**Clostridioides difficile hisA 1-(5-phosphoribosyl)-5-[(5-phosphoribosylamino)methylideneamino] imidazole-4-carboxamide isomerase**

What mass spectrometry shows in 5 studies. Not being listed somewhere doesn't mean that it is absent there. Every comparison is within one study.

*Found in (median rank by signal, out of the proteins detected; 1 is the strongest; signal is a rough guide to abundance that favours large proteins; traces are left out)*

- spores | rank 380 of 1100 (1 study)
- cultured cells | rank 710 of 1600 (3 studies, 190 to 1000)
- cultured cells (Clostridioides difficile with Agathobacter rectalis) | rank 1100 of 1700 (1 study)

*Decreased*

- co-culture with Bifidobacterium longum (separated by transwell membrane, 10 h) vs monoculture, in Clostridioides difficile ATCC 9689 cells grown in RCM medium in a transwell bottom chamber: 2.6× (n=4)